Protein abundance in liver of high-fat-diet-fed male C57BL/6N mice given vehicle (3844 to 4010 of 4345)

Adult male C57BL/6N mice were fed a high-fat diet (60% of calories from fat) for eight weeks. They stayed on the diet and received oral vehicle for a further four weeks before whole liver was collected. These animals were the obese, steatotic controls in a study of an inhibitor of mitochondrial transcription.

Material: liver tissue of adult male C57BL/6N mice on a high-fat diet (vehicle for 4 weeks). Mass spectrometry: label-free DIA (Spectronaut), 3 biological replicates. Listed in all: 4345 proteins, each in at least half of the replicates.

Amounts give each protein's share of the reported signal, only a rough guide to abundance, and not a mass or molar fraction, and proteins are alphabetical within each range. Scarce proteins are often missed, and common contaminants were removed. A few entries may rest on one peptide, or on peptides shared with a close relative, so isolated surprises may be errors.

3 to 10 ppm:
- Aak1 (AP2-associated protein kinase 1)
- Ado (2-aminoethanethiol dioxygenase)
- Adprh (ADP-ribosylhydrolase ARH1)
- Akap8 (A-kinase anchor protein 8)
- Alas1 (5-aminolevulinate synthase, non-specific, mitochondrial)
- Apof (Apolipoprotein F)
- Arhgap35 (Rho GTPase-activating protein 35)
- Armc6 (Armadillo repeat-containing protein 6)
- Arrb2 (Beta-arrestin-2)
- Asah2 (Neutral ceramidase)
- Ascc2 (Activating signal cointegrator 1 complex subunit 2)
- Ascc3 (Activating signal cointegrator 1 complex subunit 3)
- Bcam (Basal cell adhesion molecule)
- Bcas2 (Pre-mRNA-splicing factor SPF27)
- Bnip2/Atcay (BCL2/adenovirus E1B 19 kDa protein-interacting protein 2)
- Bud31 (Protein BUD31 homolog)
- Bzw2 (eIF5-mimic protein 1)
- Carm1 (Histone-arginine methyltransferase CARM1)
- Cav1 (Caveolin-1)
- Cdc73 (Parafibromin)
- Chpt1 (Cholinephosphotransferase 1)
- Ckap4 (Cytoskeleton-associated protein 4)
- Clip1 (CAP-Gly domain-containing linker protein 1)
- Cmtr1 (Cap-specific mRNA (nucleoside-2'-O-)-methyltransferase 1)
- Cnot11 (CCR4-NOT transcription complex subunit 11)
- Commd10 (COMM domain-containing protein 10)
- Coq10b (Coenzyme Q-binding protein COQ10 homolog B, mitochondrial)
- Cpeb3 (Cytoplasmic polyadenylation element-binding protein 3)
- Crnkl1 (Crooked neck-like protein 1)
- Dab2 (Disabled homolog 2)
- Dctpp1 (dCTP pyrophosphatase 1)
- Dhrsx (Polyprenol dehydrogenase)
- Dnajc2 (DnaJ homolog subfamily C member 2)
- Dysf (Dysferlin)
- Eif2ak2 (Interferon-induced, double-stranded RNA-activated protein kinase)
- Eif2b1 (Translation initiation factor eIF2B subunit alpha)
- Ensa (Alpha-endosulfine)
- Epm2aip1 (EPM2A-interacting protein 1)
- Erbin (Erbin)
- Exosc10 (Exosome complex component 10)
- Exosc4 (Exosome complex component RRP41)
- Exosc7 (Exosome complex exonuclease RRP42)
- Fbxl20 (F-box/LRR-repeat protein 20)
- Galns (N-acetylgalactosamine-6-sulfatase)
- Galnt2 (Polypeptide N-acetylgalactosaminyltransferase 2)
- Gatc (Glutamyl-tRNA(Gln) amidotransferase subunit C, mitochondrial)
- Gbp7 (Guanylate-binding protein 7)
- Gbp9 (Guanylate-binding protein 9)
- Gcm2 (Chorion-specific transcription factor GCMb)
- Get4 (Golgi to ER traffic protein 4 homolog)
- Gtf2b (Transcription initiation factor IIB)
- Gtf2f2 (General transcription factor IIF subunit 2)
- H2-Aa (H-2 class II histocompatibility antigen, A-B alpha chain)
- Heatr5b (HEAT repeat-containing protein 5B)
- Hfe (Hereditary hemochromatosis protein homolog)
- Hook2 (Protein Hook homolog 2)
- Htatsf1 (17S U2 SnRNP complex component HTATSF1)
- Igkv19-93 (Immunoglobulin kappa chain variable 19-93)
- Ints1 (Integrator complex subunit 1)
- Itgav (Integrin alpha-V)
- Kank1 (KN motif and ankyrin repeat domains 1)
- Kcna10 (Potassium voltage-gated channel subfamily A member 10)
- Kntc1 (Kinetochore-associated protein 1)
- Larp7 (La-related protein 7)
- Lemd2 (LEM domain-containing protein 2)
- Map4k5 (Mitogen-activated protein kinase kinase kinase kinase 5)
- Mepce (7SK snRNA methylphosphate capping enzyme)
- Mettl13 (eEF1A lysine and N-terminal methyltransferase)
- Mid1ip1 (Mid1-interacting protein 1)
- Mindy3 (Ubiquitin carboxyl-terminal hydrolase MINDY-3)
- Mlx (Max-like protein X)
- Mme (Neprilysin)
- Mrpl10 (Large ribosomal subunit protein uL10m)
- Mrpl33 (Large ribosomal subunit protein bL33m)
- Msr1 (Macrophage scavenger receptor types I and II)
- Mtmr1 (Phosphatidylinositol-3-phosphate phosphatase MTMR1)
- Naa16 (N-alpha-acetyltransferase 16, NatA auxiliary subunit)
- Naaladl2 (N-acetylated alpha-linked acidic dipeptidase-like 2)
- Nat8 (N-acetyltransferase 8)
- Ndufaf7 (Protein arginine methyltransferase NDUFAF7, mitochondrial)
- Nek9 (Serine/threonine-protein kinase Nek9)
- Nhsl3 (NHS-like protein 3)
- Niban1 (Protein Niban 1)
- Nifk (MKI67 FHA domain-interacting nucleolar phosphoprotein)
- Ninj1 (Ninjurin-1)
- Nop16 (Nucleolar protein 16)
- Nubp2 (Cytosolic Fe-S cluster assembly factor NUBP2)
- Nup133 (Nuclear pore complex protein Nup133)
- Nup37 (Nucleoporin Nup37)
- Optn (Optineurin)
- Paip2 (Polyadenylate-binding protein-interacting protein 2)
- Pdf (Peptide deformylase, mitochondrial)
- Pds5a (Sister chromatid cohesion protein PDS5 homolog A)
- Phldb2 (Pleckstrin homology-like domain family B member 2)
- Pik3c3 (Phosphatidylinositol 3-kinase catalytic subunit type 3)
- Pik3cb (Phosphatidylinositol 4,5-bisphosphate 3-kinase catalytic subunit beta isoform)
- Pip4k2c (Phosphatidylinositol 5-phosphate 4-kinase type-2 gamma)
- Plekha5 (Pleckstrin homology domain containing, family A member 5)
- Pofut1 (GDP-fucose protein O-fucosyltransferase 1)
- Polr2h (DNA-directed RNA polymerases I, II, and III subunit RPABC3)
- Ppie (Peptidyl-prolyl cis-trans isomerase E)
- Ppp1r12c (Protein phosphatase 1 regulatory subunit 12C)
- Ppp2r1b (Serine/threonine-protein phosphatase 2A 65 kDa regulatory subunit A beta isoform)
- Prcp (Lysosomal Pro-X carboxypeptidase)
- Prox1 (Prospero homeobox protein 1)
- Prpf31 (U4/U6 small nuclear ribonucleoprotein Prp31)
- Ptpn1 (Tyrosine-protein phosphatase non-receptor type 1)
- Ptprf (Receptor-type tyrosine-protein phosphatase F)
- Pus10 (tRNA pseudouridine synthase Pus10)
- Pvalb (Parvalbumin alpha)
- Rab17 (Ras-related protein Rab-17)
- Rabgap1l (Rab GTPase-activating protein 1-like)
- Rapgef4 (Rap guanine nucleotide exchange factor 4)
- Rft1 (Man(5)GlcNAc(2)-PP-dolichol translocation protein RFT1)
- Rhag (Ammonium transporter Rh type A)
- Rnaseh2a (Ribonuclease H2 subunit A)
- Rpl37 (Large ribosomal subunit protein eL37)
- Rpusd3 (Mitochondrial mRNA pseudouridine synthase Rpusd3)
- Safb2 (Scaffold attachment factor B2)
- Scamp2 (Secretory carrier-associated membrane protein 2)
- Selenos (Selenoprotein S)
- Serpina10 (Protein Z-dependent protease inhibitor)
- Serpinf1 (Pigment epithelium-derived factor)
- Slain2 (SLAIN motif-containing protein 2)
- Slc25a17 (Peroxisomal membrane protein PMP34)
- Slc25a32 (Solute carrier family 25 member 32)
- Slc25a44 (Solute carrier family 25 member 44)
- Slc35f6 (Solute carrier family 35 member F6)
- Slc44a1 (Choline transporter-like protein 1)
- Slco2a1 (Solute carrier organic anion transporter family member 2A1)
- Smim15 (Small integral membrane protein 15)
- Snapin (SNARE-associated protein Snapin)
- Snx17 (Sorting nexin-17)
- Snx7 (Sorting nexin 7)
- Sp1 (Transcription factor Sp1)
- Srd5a1 (3-oxo-5-alpha-steroid 4-dehydrogenase 1)
- Stard13 (StAR-related lipid transfer protein 13)
- Stk3 (Serine/threonine-protein kinase 3)
- Strn4 (Striatin-4)
- Stx6 (Syntaxin-6)
- Sun2 (SUN domain-containing protein 2)
- Taf9b/Taf9 (Transcription initiation factor TFIID subunit 9B)
- Tmprss6 (Transmembrane protease serine 6)
- Tom1l2 (TOM1-like protein 2)
- Tor1b (Torsin-1B)
- Trim14 (Tripartite motif-containing protein 14)
- Triobp (TRIO and F-actin-binding protein)
- Trip12 (E3 ubiquitin-protein ligase TRIP12)
- Trp53i11 (Tumor protein p53-inducible protein 11)
- Trp53rka (non-specific serine/threonine protein kinase)
- Ttc32 (Tetratricopeptide repeat protein 32)
- Ttc39b (Tetratricopeptide repeat protein 39B)
- Ttc9c (Tetratricopeptide repeat protein 9C)
- Ube3c (Ubiquitin-protein ligase E3C)
- Upf2 (Regulator of nonsense transcripts 2)
- Usp16 (Ubiquitin carboxyl-terminal hydrolase 16)
- Usp39 (Ubiquitin carboxyl-terminal hydrolase 39)
- Vars2 (Valine--tRNA ligase, mitochondrial)
- Vps18 (Vacuolar protein sorting-associated protein 18 homolog)
- Vps26c (Vacuolar protein sorting-associated protein 26C)
- Wrnip1 (ATPase WRNIP1)
- Xaf1 (XIAP-associated factor 1)
- Ylpm1 (YLP motif-containing protein 1)
- Ythdf2 (YTH domain-containing family protein 2)
- Znf638 (Zinc finger protein 638)
- Znfx1 (NFX1-type zinc finger-containing protein 1)
- Zw10 (Centromere/kinetochore protein zw10 homolog)